== Homo sapiens MUTYH – Adenine DNA glycosylase ==

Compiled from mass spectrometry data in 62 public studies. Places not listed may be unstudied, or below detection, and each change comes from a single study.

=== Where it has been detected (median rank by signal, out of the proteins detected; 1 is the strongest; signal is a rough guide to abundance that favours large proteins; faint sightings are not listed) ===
- VL-17A cells | no. 2700 of 6100 (1 study)
- KM12C cells | no. 3100 of 6800 (1 study)
- KM12SM cells | no. 3100 of 6700 (1 study)
- SW620 cells | no. 3500 of 6800 (1 study)
- D283 Med cells | no. 4300 of 9600 (1 study)
- KM12 cells | no. 3600 of 6700 (1 study)
- induced pluripotent stem cells | no. 4000 of 7900 (4 studies, 2900 to 5100)
- embryonic stem cells | no. 4400 of 7200 (3 studies, 4100 to 5600)
- KYSE-270 cells | no. 4700 of 8300 (1 study)
- Jurkat cells | no. 4900 of 8800 (2 studies, 4300 to 5500)
- iPSC-derived cardiomyocytes | no. 5600 of 11000 (1 study)
- GP2d cells | no. 4400 of 6700 (1 study)
- MD55A3 cells | no. 4900 of 7700 (1 study)
- LNCaP cells | no. 4900 of 7800 (2 studies, 4300 to 5600)
- HCT116 cells | no. 4800 of 7200 (3 studies, 3300 to 5200)
- HAP1 cells | no. 5400 of 9000 (2 studies, 5400 to 5500)
- prostate cancer cells | no. 5700 of 9600 (1 study)
- LP-1 cells | no. 5400 of 8100 (1 study)
- embryoid bodies | no. 5700 of 9000 (1 study)
- HT-29 cells | no. 5200 of 7500 (1 study)
- JJN-3 cells | no. 5600 of 8400 (1 study)
- trophectoderm-like cells | no. 5600 of 8600 (1 study)
- NCI-H2030 cells | no. 5400 of 7900 (1 study)
- HEK293 cells | no. 5700 of 8700 (3 studies, 4500 to 7400)
- NCI-H929 cells | no. 5900 of 8500 (1 study)
- NCI-H660 cells | no. 6400 of 9500 (1 study)
- foreskin fibroblasts | no. 6200 of 9000 (1 study)
- MDA-MB-468 cells | no. 7100 of 11000 (1 study)
- 1321N1 cells | no. 7400 of 11000 (1 study)

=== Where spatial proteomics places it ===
- nucleus | NCI-H1568 cells, NCI-H2009 cells, HEK293 cells
- high-density nucleosol, including ribosome | HCC827 cells, MCF7 cells

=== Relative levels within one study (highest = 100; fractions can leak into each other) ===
- induced pluripotent stem cells 100, iPSC-derived endothelial cells 10
- fractions of neural stem cells: nucleus 100, cytosol 52, whole 48
- MOLM-16 cells 100, K562 cells 51, NOMO-1 cells 41

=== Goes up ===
- cultured human cells (FamC set) | Torin vs DMSO | 1.4-fold (n=4)
- laser-microdissected epithelial cells from human fallopian tube lesions and high-grade serous carcinoma | invasive carcinoma vs FOXJ1-negative epithelium | 1.8-fold (n=6)
- human HL-60 acute myeloid leukemia cells | venetoclax-azacitidine resistant subline vs parental | 2-fold (n=4)
- human induced pluripotent stem cells 201B7 vs human dermal fibroblasts HDF1388 in culture | iPSC 201B7 vs parental dermal fibroblasts | quantified only in iPSC (n=3)
- human LNCaP prostate cancer cells vs human RWPE-1 benign prostate epithelial cells | LNCaP prostate cancer cells vs benign RWPE-1 cells, both in MEM | 2.6-fold (n=3)
- early-stage non-small cell lung cancer tumours | large cell neuroendocrine carcinoma vs adenocarcinoma | 1.8-fold (n=10)
- human OCI-Ly8 diffuse large B cell lymphoma cells | DOT1L inhibitor plus EZH2 inhibitor vs DMSO | 1.7-fold (n=4)
- human ReNcell neural stem cells differentiated into neurons | day 3 vs day 0 of neuronal induction, 2D culture | 1.9-fold (n=2)
- human ReNcell neural stem cells differentiated into neurons | day 8 vs day 0 of neuronal induction, 2D culture | 2.9-fold (n=2)
- human ReNcell neural stem cells differentiated into neurons | day 18 vs day 0 of neuronal induction, 2D culture | 2.4-fold (n=2)
- human ReNcell neural stem cells differentiated into neurons | day 8 vs day 0 of neuronal induction, 3D culture | 2.1-fold (n=2)
- human ReNcell neural stem cells differentiated into neurons | day 18 vs day 0 of neuronal induction, 3D culture | 3.1-fold (n=2)
- human U1 promonocytic cells latently infected with HIV-1 | DON vs untreated | 2.6-fold (n=3)
- human U1 promonocytic cells latently infected with HIV-1 | DON plus prostratin vs untreated | 3.2-fold (n=3)
- human U937 promonocytic cells | DON vs untreated | 1.9-fold (n=3)
- human U937 promonocytic cells | DON plus prostratin vs untreated | 2-fold (n=3)

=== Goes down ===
- human A375 melanoma cells | riboflavin-deficient vs 1 µM riboflavin medium, 144 h | quantified only in riboflavin 144 h (n=5)
- goblet cells of human colon organoids grown in vitro vs stem cells of human colon organoids grown in vitro | goblet cells vs stem cells | 1.7-fold (n=3)
- cultured human cells | covalent PIN1 inhibitor CL41 vs DMSO | 2.6-fold (n=2)
- cultured human cells | covalent PIN1 inhibitor CL71 vs DMSO | 1.6-fold (n=2)
- human HCT-116 colon cancer cells | CB039 (24 h) vs DMSO | 1.6-fold (n=4)
- human HEK293T cells | chronic heat stress 39 °C for 1 day vs 37 °C, wild type | 1.6-fold (n=3)
- human HT-1080 fibrosarcoma cells | elesclomol with CuCl2 vs vehicle (DMSO) | 1.4-fold (n=3)
- human HT-1080 fibrosarcoma cells | RSL3 vs vehicle (DMSO) | 1.3-fold (n=3)
- induced hepatocytes differentiated from human iPSCs in culture vs human induced pluripotent stem cells | induced hepatocytes vs iPSCs, both control | quantified only in iPSC control (n=5)
- human hiPSC-derived Ngn2-induced neurons vs human hiPSCs | Ngn2-induced neurons (18 days) vs hiPSCs | 5.1-fold (n=2)
- H9 human embryonic stem cells differentiating into induced neurons by NGN2 induction | day 1 vs day 0 of neuronal differentiation | 1.6-fold (n=2)
- H9 human embryonic stem cells differentiating into induced neurons by NGN2 induction | day 2 vs day 0 of neuronal differentiation | 1.6-fold (n=2)
- H9 human embryonic stem cells differentiating into induced neurons by NGN2 induction | day 4 vs day 0 of neuronal differentiation | 2.2-fold (n=2)
- H9 human embryonic stem cells differentiating into induced neurons by NGN2 induction | day 6 vs day 0 of neuronal differentiation | 2.8-fold (n=2); this study has 3 more such comparisons
- human iPSC-derived endothelial cells vs human induced pluripotent stem cells | iPSC-derived endothelial cells (day 21) vs undifferentiated iPSCs | 7.7-fold (n=3)
- human induced pluripotent stem cells differentiated into keratinocytes in culture | day 17 of differentiation vs day 0 | 4.6-fold (n=5)
- human KOLF2.1J iPSCs differentiated into neurons in culture | day 3 of neuronal differentiation vs undifferentiated iPSCs | 1.8-fold (n=5)
- human KOLF2.1J iPSCs differentiated into neurons in culture | day 10 of neuronal differentiation vs undifferentiated iPSCs | 7.4-fold (n=5)
- human KOLF2.1J iPSCs differentiated into neurons in culture | day 14 of neuronal differentiation vs undifferentiated iPSCs | quantified only in day 0 (n=5)
- human KOLF2.1J iPSCs differentiated into neurons in culture | day 28 of neuronal differentiation vs undifferentiated iPSCs | quantified only in day 0 (n=5)
- human Ff-I01 iPSCs differentiated into hepatocyte-like cells in 2D culture | day 7 of differentiation vs day 0 iPSCs | 1.9-fold (n=3)
- human Ff-I01 iPSCs differentiated into hepatocyte-like cells in 2D culture | day 9 of differentiation vs day 0 iPSCs | 2.1-fold (n=3)
- human Ff-I01 iPSCs differentiated into hepatocyte-like cells in 2D culture | day 11 of differentiation vs day 0 iPSCs | 2.3-fold (n=3)
- human Ff-I01 iPSCs differentiated into hepatocyte-like cells in 2D culture | day 13 of differentiation vs day 0 iPSCs | 2.8-fold (n=3); this study has 2 more such comparisons
- human JMSU1 bladder cancer cells | erdafitinib-resistant vs parental | 2.1-fold (n=3)
- human LNCaP cells grown in charcoal-stripped serum medium | 10 nM R1881 vs ethanol vehicle | 2.1-fold (n=3)
- human LNCaP cells | compound T (48 h) vs DMSO | 3.1-fold (n=3)
- human MDA-MB-231 breast cancer cells | palbociclib (7 days) vs DMSO, in serum-containing medium | 3-fold (n=2)
- human MDA-MB-231 breast cancer cells | palbociclib (7 days) vs DMSO, serum-free medium for the last 24 h | 2.1-fold (n=3)
- human SW1222 colorectal cancer cells | acidic pH 6.4 vs pH 7.4, both in hypoxia | 1.5-fold (n=3)
- human U251 glioblastoma cells under continuous temozolomide treatment | temozolomide for 6 days vs untreated | 3.6-fold (n=5)
- human U251 glioblastoma cells under continuous temozolomide treatment | temozolomide for 10 days vs untreated | 4.1-fold (n=5)
- human VL-17A cells (HepG2 derivative overexpressing alcohol dehydrogenase and CYP2E1) | 100 mM ethanol for 48 h vs untreated | 1.9-fold (n=5)

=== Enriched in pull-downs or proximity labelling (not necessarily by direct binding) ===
- nucleic acid affinity pull-downs from lysates of human THP-1 cells | double-stranded ISD vs single-stranded ISD DNA | 4.9-fold (n=3)

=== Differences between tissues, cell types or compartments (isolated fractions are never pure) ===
- human neural stem cells | nucleus vs whole cell input | 2-fold higher (n=4)
- human neural stem cells | nucleus vs cytosol | 1.9-fold higher (n=4)

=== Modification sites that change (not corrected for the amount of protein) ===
- S512 phosphorylation (Q9UIF7): human NCI-H358 lung cancer cells | MRTX1257 (24 h) vs DMSO | 1.7-fold lower (n=4)
- S512 phosphorylation (Q9UIF7): human PANC-1 pancreatic carcinoma cells | vvDD-IL2 vaccinia virus infection vs mock | 1.3-fold lower (n=4)